== Sus scrofa Vesicle trafficking 1 (VTA1) ==

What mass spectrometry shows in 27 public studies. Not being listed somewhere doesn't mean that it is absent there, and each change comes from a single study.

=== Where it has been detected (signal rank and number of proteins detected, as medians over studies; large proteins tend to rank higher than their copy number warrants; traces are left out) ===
  oocytes | no. 240 of 1700 (1 study)
  pancreatic ductal organoids | no. 1300 of 8300 (1 study)
  caudate nucleus | no. 1000 of 5100 (1 study)
  pancreas | no. 1200 of 6500 (2 studies, 780 to 1700)
  cerebral cortex | no. 1100 of 4600 (1 study)
  liver | no. 1500 of 5600 (1 study)
  longissimus dorsi muscle | no. 1500 of 5100 (1 study)
  IPEC-J2 cells | no. 1000 of 2000 (1 study)
  airway leukocytes | no. 1200 of 2400 (1 study)
  IPEC-J2 cells (Sus scrofa with Salmonella enterica) | no. 1100 of 2100 (1 study)
  heart | no. 910 of 1400 (1 study)
  heart left ventricle | no. 1500 of 3500 (1 study)
  lung | no. 1600 of 4200 (2 studies, 1200 to 2100)
  lung | no. 1700 of 4600 (1 study)
  sperm | no. 1100 of 1800 (1 study)
  breast | no. 1300 of 2200 (1 study)
  fermented sausage (Sus scrofa with Lactococcus lactis) | no. 1200 of 1900 (1 study)
  skeletal muscle | no. 1500 of 3000 (1 study)
  jejunum | no. 1700 of 3500 (1 study)
  ileum | no. 1700 of 3300 (1 study)
  endometrium | no. 2100 of 5100 (1 study)
  left atrium | no. 2100 of 5200 (1 study)
  lung lower lobe | no. 1700 of 3200 (1 study)
  pituitary gland | no. 2400 of 6400 (1 study)
  stomach fundus | no. 1500 of 2400 (1 study)
  lung upper lobe | no. 1700 of 2900 (1 study)
  right atrium | no. 2300 of 5200 (1 study)
  left ventricle | no. 2300 of 5000 (1 study)
  right ventricle | no. 2300 of 5000 (1 study)
  peripheral blood mononuclear cells | no. 1900 of 2800 (1 study)
  anterior pituitary cells | no. 3200 of 6400 (1 study)
  duodenum | no. 2400 of 3500 (1 study)

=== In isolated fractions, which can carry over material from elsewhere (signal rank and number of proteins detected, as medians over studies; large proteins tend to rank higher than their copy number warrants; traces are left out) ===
  seminal plasma, extracellular vesicles | no. 290 of 1700 (3 studies, 270 to 460)

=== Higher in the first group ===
  6 months vs 0 months old, small-body Lijiang pigs — longissimus dorsi muscle of small-body Lijiang pigs — 1.8x (n=3)